# Mitogen-activated protein kinase 3 (Mapk3), Mus musculus (entries 1 to 256 of 512)

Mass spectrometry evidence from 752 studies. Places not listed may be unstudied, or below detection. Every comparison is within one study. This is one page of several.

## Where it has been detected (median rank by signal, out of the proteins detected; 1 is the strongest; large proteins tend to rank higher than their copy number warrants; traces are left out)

- peripheral nerve [no. 110 of 2900 (1 study)]
- sciatic nerve [no. 220 of 5500 (6 studies, 150 to 570)]
- microglia [no. 250 of 6000 (9 studies, middle half 180 to 400)]
- bone marrow inflammatory monocytes [no. 280 of 6700 (1 study)]
- nucleus pulposus [no. 240 of 4300 (1 study)]
- liver endothelial cells [no. 240 of 4100 (1 study)]
- cultured microglia [no. 360 of 7000 (1 study)]
- dorsal root ganglion [no. 410 of 7900 (3 studies, 340 to 2000)]
- colon (Mus musculus with Citrobacter rodentium) [no. 320 of 4700 (1 study)]
- bEnd.3 cells [no. 360 of 5300 (2 studies, 110 to 600)]
- liver sinusoidal endothelial cells [no. 430 of 6500 (1 study)]
- lung endothelial cells [no. 160 of 900 (1 study)]
- midbrain [no. 390 of 5100 (1 study)]
- mast cells [no. 460 of 6600 (1 study)]
- cortico-hippocampal neurons [no. 350 of 3800 (1 study)]
- late 2-cell embryo [no. 420 of 5200 (2 studies, 410 to 420)]
- late 1-cell embryo [no. 420 of 5200 (2 studies, 380 to 460)]
- preosteoclasts [no. 460 of 5600 (1 study)]
- spinal cord macrophages [no. 560 of 8400 (1 study)]
- alveolar macrophages [no. 390 of 4000 (1 study)]
- subcutaneous adipose tissue [no. 510 of 6200 (2 studies, 350 to 660)]
- C2C12 cells [no. 560 of 7200 (1 study)]
- type II pneumocytes [no. 270 of 1600 (1 study)]
- colon tuft cells [no. 190 of 830 (1 study)]
- kidney glomerulus [no. 630 of 8800 (1 study)]
- MII oocytes [no. 490 of 5200 (3 studies, 440 to 1200)]
- visceral adipose tissue [no. 550 of 6300 (2 studies, 430 to 670)]
- hepatoma cells [no. 650 of 8600 (1 study)]
- spinal cord [no. 400 of 3300 (6 studies, 270 to 670)]
- olfactory bulb [no. 430 of 3600 (3 studies, 420 to 770)]
- astrocytes [no. 590 of 6800 (2 studies, 580 to 600)]
- proximal colon [no. 560 of 5900 (1 study)]
- pancreatic islets [no. 540 of 5500 (7 studies, 180 to 1300)]
- lung neutrophils [no. 460 of 4000 (2 studies, 270 to 650)]
- NCU10K cells [no. 440 of 3600 (1 study)]
- iKras PDAC cells [no. 530 of 5100 (1 study)]
- primary neurons [no. 720 of 9200 (1 study)]
- distal colon [no. 590 of 6000 (1 study)]
- lung tumor [no. 540 of 5000 (2 studies, 430 to 650)]
- small cell lung cancer cells [no. 590 of 5700 (1 study)]
- lens fiber cells [no. 380 of 2300 (1 study)]
- blood myeloid cells [no. 650 of 6000 (1 study)]
- dentate gyrus [no. 520 of 3800 (2 studies, 440 to 610)]
- inhibitory forebrain neurons [no. 540 of 3800 (1 study)]
- gonadal white adipocytes [no. 770 of 7600 (1 study)]
- thoracic aorta [no. 800 of 7900 (1 study)]
- reprogrammed hepatocytes [no. 560 of 3800 (1 study)]
- cardiac endothelial cells [no. 420 of 2100 (1 study)]
- cortical GFP-negative cells [no. 570 of 3900 (2 studies, 520 to 620)]
- colon absorptive progenitor cells [no. 370 of 1600 (1 study)]
- glomerular endothelial cells [no. 580 of 4000 (1 study)]
- jejunum [no. 640 of 4500 (4 studies, 500 to 1300)]
- colon enterocytes [no. 370 of 1500 (1 study)]
- macrophages [no. 710 of 5500 (2 studies, 510 to 920)]
- colon [no. 560 of 3300 (12 studies, middle half 490 to 670)]
- Hoxb8-derived macrophages [no. 690 of 5100 (2 studies, 680 to 710)]
- cecum [no. 630 of 4200 (1 study)]
- colon secretory progenitor cells [no. 330 of 1100 (1 study)]
- alveolar type 2 cells [no. 600 of 3700 (1 study)]
- bone marrow-derived macrophages [no. 590 of 3600 (13 studies, middle half 500 to 660)]
- calvaria [no. 670 of 4600 (1 study)]
- ileum [no. 620 of 3800 (2 studies, 500 to 730)]
- striatum [no. 700 of 4900 (10 studies, middle half 520 to 860)]
- skeletal muscle endothelial cells [no. 290 of 810 (1 study)]
- colon crypt stem cells [no. 410 of 1600 (1 study)]
- Paneth cells [no. 700 of 4600 (1 study)]
- lung [no. 730 of 5000 (21 studies, middle half 530 to 900)]
- forearm bone [no. 830 of 6400 (1 study)]
- Hoxb8-derived neutrophils [no. 650 of 3900 (1 study)]
- pelvis [no. 830 of 6100 (1 study)]
- tenocytes [no. 830 of 6200 (1 study)]
- Paneth cells (Mus musculus with Salmonella enterica) [no. 720 of 4600 (1 study)]
- bone marrow-derived macrophages (Mus musculus with Mycobacterium avium) [no. 490 of 2100 (1 study)]
- germinal vesicle oocytes [no. 650 of 3800 (2 studies, 430 to 880)]
- Hepa 1-6 cells [no. 840 of 6100 (2 studies, 770 to 910)]
- monocytic MDSCs [no. 470 of 1900 (1 study)]
- intestinal crypts [no. 680 of 3800 (2 studies, 280 to 1100)]
- calvarial osteoblasts [no. 780 of 4800 (1 study)]
- femur [no. 900 of 6200 (1 study)]
- frontal cortex [no. 740 of 4200 (3 studies, 540 to 860)]
- brainstem [no. 800 of 5000 (2 studies, 700 to 910)]
- heart endothelial cells [no. 330 of 820 (1 study)]
- pancreatic ductal adenocarcinoma xenograft (Homo sapiens with Mus musculus) [no. 610 of 2800 (1 study)]
- paw skin [no. 960 of 6900 (2 studies, 900 to 1000)]
- brain endothelial cells [no. 640 of 3100 (7 studies, 150 to 900)]
- forebrain excitatory neurons [no. 800 of 4700 (1 study)]
- dorsal root ganglion macrophages [no. 500 of 1900 (1 study)]
- nucleus accumbens [no. 460 of 1500 (3 studies, 440 to 1100)]
- cortex [no. 680 of 3400 (4 studies, 460 to 830)]
- natural killer cells [no. 800 of 4600 (2 studies, 690 to 910)]
- bone marrow-derived dendritic cells [no. 640 of 2900 (2 studies, 610 to 660)]
- Y1 cells [no. 700 of 3400 (1 study)]
- large intestine [no. 1000 of 7300 (1 study)]
- pancreatic cancer cells [no. 1000 of 7100 (1 study)]
- immortalized bone marrow-derived macrophages [no. 810 of 4400 (5 studies, 620 to 2300)]
- skin fibroblasts [no. 890 of 5400 (1 study)]
- cultured hippocampal neurons [no. 810 of 4400 (1 study)]
- neural retina [no. 970 of 6200 (2 studies, 940 to 1000)]
- colonic mucus [no. 480 of 1500 (1 study)]
- hippocampal neurons [no. 1100 of 7300 (2 studies, 990 to 1100)]
- pancreas [no. 1100 of 7400 (2 studies, 660 to 1500)]
- hippocampus [no. 800 of 4100 (47 studies, middle half 650 to 930)]
- circle of Willis [no. 800 of 4000 (1 study)]
- AML12 cells [no. 810 of 4100 (3 studies, 650 to 1100)]
- hypothalamus [no. 810 of 3900 (9 studies, middle half 760 to 920)]
- small intestine epithelium [no. 850 of 4200 (2 studies, 750 to 940)]
- corpus callosum [no. 930 of 5100 (2 studies, 890 to 960)]
- embryonic cerebral cortex [no. 1000 of 6200 (2 studies, 560 to 1500)]
- glomeruli [no. 1300 of 9700 (1 study)]
- cortical astrocytes [no. 1100 of 6500 (1 study)]
- B16-F10 cells [no. 1100 of 7400 (1 study)]
- aortic arch [no. 580 of 1900 (2 studies, 350 to 820)]
- cerebral cortex [no. 900 of 4500 (15 studies, middle half 750 to 1100)]
- morula [no. 880 of 4300 (2 studies, 620 to 1100)]
- intestinal epithelial cells [no. 1200 of 7300 (1 study)]
- testis [no. 1000 of 5500 (8 studies, middle half 830 to 1200)]
- peritoneal macrophages [no. 1100 of 6800 (1 study)]
- intestinal organoids [no. 940 of 4600 (3 studies, 880 to 1100)]
- stomach [no. 1200 of 7700 (3 studies, 1000 to 1400)]
- RAW264.7 cells [no. 980 of 4900 (5 studies, 790 to 1500)]
- bone marrow-derived dendritic cells (Mus musculus with Murine coronavirus) [no. 710 of 2600 (1 study)]
- right atrium [no. 1100 of 5500 (2 studies, 980 to 1100)]
- small intestine [no. 1100 of 6000 (2 studies, 830 to 1400)]
- intestine [no. 1100 of 6000 (4 studies, 680 to 1500)]
- lung tumor-derived cells [no. 610 of 1800 (1 study)]
- pancreatic cancer organoids [no. 1000 of 5100 (1 study)]
- brain [no. 980 of 4700 (44 studies, middle half 730 to 1200)]
- neuroblastoma tumor [no. 1300 of 8200 (2 studies, 1100 to 1500)]
- mesangial cells [no. 850 of 3500 (1 study)]
- bone marrow monocytes [no. 920 of 4100 (1 study)]
- cecal submucosal edema [no. 660 of 2100 (1 study)]
- gastric epithelial cells [no. 960 of 4400 (1 study)]
- tendon [no. 790 of 3000 (2 studies, 770 to 810)]
- forebrain [no. 1000 of 4700 (2 studies, 700 to 1300)]
- dentate gyrus granule cell layer [no. 890 of 3700 (1 study)]
- cerebellum [no. 880 of 3600 (11 studies, middle half 720 to 1000)]
- ovary [no. 1200 of 6900 (2 studies, 800 to 1600)]
- 8-cell embryo [no. 720 of 2400 (3 studies, 520 to 1200)]
- aorta [no. 880 of 3600 (5 studies, 480 to 1100)]
- saliva [no. 770 of 2700 (1 study)]
- cardiac outflow tract [no. 1200 of 6200 (1 study)]
- abscess interface (Mus musculus with Staphylococcus aureus) [no. 700 of 2200 (1 study)]
- hematopoietic progenitor cells [no. 1200 of 6600 (1 study)]
- bone marrow neutrophils [no. 980 of 4000 (3 studies, 170 to 1000)]
- epididymal white adipose tissue [no. 1100 of 4800 (5 studies, 480 to 1500)]
- MEF cells [no. 1100 of 5100 (1 study)]
- cornea [no. 520 of 1100 (1 study)]
- neural progenitor cells [no. 1100 of 4600 (2 studies, 1000 to 1100)]
- glomerulus [no. 1000 of 4200 (5 studies, 820 to 1200)]
- adipose tissue [no. 1300 of 6500 (1 study)]
- cancer-associated fibroblasts [no. 1200 of 5500 (1 study)]
- oocytes [no. 840 of 2800 (6 studies, 700 to 1200)]
- left atrium [no. 1200 of 5300 (2 studies, 1100 to 1200)]
- subcutaneous white adipose tissue [no. 1300 of 6100 (3 studies, 510 to 1500)]
- brown adipose tissue [no. 1100 of 4600 (9 studies, middle half 1100 to 1700)]
- fibroblasts [no. 1300 of 6400 (2 studies, 1200 to 1400)]
- liver-recruited macrophages [no. 1100 of 4600 (1 study)]
- podocytes [no. 1200 of 5500 (2 studies, 960 to 1500)]
- tear fluid [no. 600 of 1300 (2 studies, 580 to 630)]
- retina [no. 1000 of 3800 (14 studies, middle half 920 to 1200)]
- hippocampal graft (Homo sapiens with Mus musculus) [no. 1500 of 7600 (1 study)]
- somites [no. 1500 of 7500 (1 study)]
- thalamus [no. 1600 of 8800 (1 study)]
- thymus [no. 1500 of 7800 (3 studies, 1400 to 2100)]
- aortic root [no. 860 of 2400 (1 study)]
- anterior presomitic mesoderm [no. 1500 of 7500 (1 study)]
- cortical cultures [no. 1100 of 4200 (1 study)]
- bone marrow [no. 1200 of 4400 (4 studies, 500 to 1400)]
- gastrocnemius muscle [no. 1000 of 3400 (4 studies, 520 to 2500)]
- AML cells [no. 1300 of 5600 (1 study)]
- suprachiasmatic nucleus [no. 680 of 1500 (1 study)]
- ear dermis [no. 780 of 2000 (1 study)]
- splenic red pulp macrophages [no. 1400 of 6400 (1 study)]
- pericytes [no. 1300 of 5000 (1 study)]
- gonadal adipose tissue [no. 1400 of 6400 (1 study)]
- cortical cultures (Mus musculus with Human alphaherpesvirus 1) [no. 1200 of 4100 (1 study)]
- embryonic fibroblasts [no. 1300 of 5000 (25 studies, middle half 1100 to 1700)]
- neocortex [no. 1300 of 5100 (1 study)]
- cortical neurons [no. 1300 of 4900 (9 studies, middle half 1000 to 1600)]
- T cells [no. 1400 of 6100 (3 studies, 1100 to 3100)]
- muscle stem cells [no. 1400 of 5900 (2 studies, 750 to 2100)]
- colon epithelial cells [no. 1300 of 4700 (5 studies, 750 to 1700)]
- prefrontal cortex [no. 1400 of 5600 (4 studies, 820 to 1700)]
- immortalized macrophages [no. 1100 of 3400 (2 studies, 620 to 1600)]
- CLU177 cells [no. 1200 of 4100 (1 study)]
- posterior presomitic mesoderm [no. 1600 of 7400 (1 study)]
- lymph node fibroblastic reticular cells [no. 980 of 2800 (1 study)]
- cerebrospinal fluid [no. 990 of 2800 (1 study)]
- pancreatic epithelial cells [no. 1400 of 5400 (1 study)]
- cochlea [no. 690 of 1300 (1 study)]
- cytotoxic T cells [no. 1600 of 6600 (5 studies, 1500 to 2700)]
- kidney abscess (Mus musculus with Staphylococcus aureus) [no. 880 of 2100 (1 study)]
- colon epithelium (Mus musculus with Citrobacter rodentium) [no. 1500 of 6300 (1 study)]
- quadriceps muscle [no. 1300 of 4700 (2 studies, 560 to 2100)]
- NIH-3T3 cells [no. 1400 of 4900 (7 studies, 670 to 2200)]
- muscle-tendon junction [no. 1100 of 3400 (1 study)]
- γδT17 cells [no. 1500 of 6100 (1 study)]
- embryo [no. 1400 of 5400 (2 studies, 870 to 2000)]
- MutuDC cells [no. 1600 of 6400 (1 study)]
- C2C12 myoblasts [no. 820 of 1700 (1 study)]
- skin [no. 1000 of 2600 (4 studies, 810 to 1400)]
- medial prefrontal cortex [no. 980 of 2400 (1 study)]
- blood basophils [no. 1200 of 3700 (1 study)]
- spleen [no. 1600 of 6300 (12 studies, middle half 1400 to 1900)]
- cortical thymic epithelial cells [no. 1100 of 2900 (1 study)]
- right ventricle [no. 1400 of 4900 (3 studies, 1300 to 1900)]
- forepaw [no. 1200 of 3500 (1 study)]
- GT1-7 cells [no. 1200 of 3700 (1 study)]
- back skin dermis [no. 900 of 1900 (1 study)]
- back skin [no. 1200 of 3600 (1 study)]
- 4-cell embryo [no. 960 of 2000 (3 studies, 410 to 1000)]
- mixed forebrain culture [no. 1200 of 3300 (1 study)]
- left ventricle [no. 1500 of 4800 (5 studies, 1400 to 1800)]
- blood progenitor cells [no. 2000 of 8300 (1 study)]
- rectus femoris muscle [no. 1100 of 2700 (1 study)]
- peritoneal exudate cells [no. 1500 of 4700 (1 study)]
- 3T3-L1 adipocytes [no. 1200 of 3000 (1 study)]
- Purkinje cells [no. 1100 of 2600 (1 study)]
- Neuro-2a cells [no. 1900 of 6900 (3 studies, 1100 to 2100)]
- IMG microglial cells [no. 2000 of 7700 (2 studies, 1700 to 2300)]
- neural stem cells [no. 1400 of 4000 (3 studies, 980 to 2100)]
- lung adenocarcinoma cells [no. 1700 of 5500 (1 study)]
- soleus muscle [no. 1500 of 4500 (6 studies, 1100 to 2100)]
- peritoneal mast cells [no. 1600 of 4700 (1 study)]
- B16 cells [no. 1700 of 5600 (1 study)]
- activated splenocytes [no. 1600 of 5000 (1 study)]
- hippocampal CA pyramidal cell layer [no. 1400 of 3800 (1 study)]
- CGR8 cells [no. 1800 of 6000 (1 study)]
- LM3 cells [no. 1800 of 5800 (1 study)]
- spermatocytes [no. 1900 of 7000 (1 study)]
- metaphase II oocytes [no. 950 of 1600 (1 study)]
- RAW264.7 cells (Mus musculus with Streptococcus suis) [no. 1200 of 2800 (1 study)]
- full-grown oocytes [no. 1300 of 3200 (2 studies, 920 to 1700)]
- pulmonary artery smooth muscle cells [no. 1100 of 2200 (1 study)]
- 2-cell embryo [no. 1000 of 1800 (2 studies, 990 to 1100)]
- trachea [no. 860 of 1300 (1 study)]
- C2C12 myotubes [no. 1500 of 3700 (4 studies, 1000 to 4400)]
- round spermatids [no. 1900 of 6100 (2 studies, 1800 to 2100)]
- mIMCD-3 cells [no. 1700 of 5100 (2 studies, 1600 to 1900)]
- activated T cells [no. 1200 of 2300 (1 study)]
- kidney [no. 1900 of 5800 (19 studies, middle half 1700 to 2300)]
- MIN6 cells [no. 1900 of 5600 (2 studies, 1200 to 2500)]
- kidney (Mus musculus with Mouse kidney parvovirus) [no. 1100 of 2100 (1 study)]
- CD8+ T cells [no. 2000 of 6700 (12 studies, middle half 1800 to 2600)]
- LLC cells [no. 1800 of 5500 (1 study)]
- tibialis anterior muscle [no. 1400 of 3000 (1 study)]
- BV-2 cells [no. 1600 of 4300 (4 studies, 1100 to 2500)]
- superior mesenteric artery [no. 1200 of 2400 (1 study)]
- cerebral microvessels [no. 1200 of 2300 (1 study)]
- oocytes and preimplantation embryos [no. 1300 of 2600 (1 study)]
- J774A.1 cells [no. 2000 of 5900 (1 study)]
- heart [no. 1700 of 4200 (26 studies, middle half 1400 to 2000)]
- MPC3 cells [no. 1300 of 2500 (1 study)]
- synovial fluid [no. 1100 of 2000 (1 study)]
- Pfa1 embryonic fibroblasts [no. 1400 of 2800 (1 study)]
- EpH4 cells [no. 1100 of 1800 (1 study)]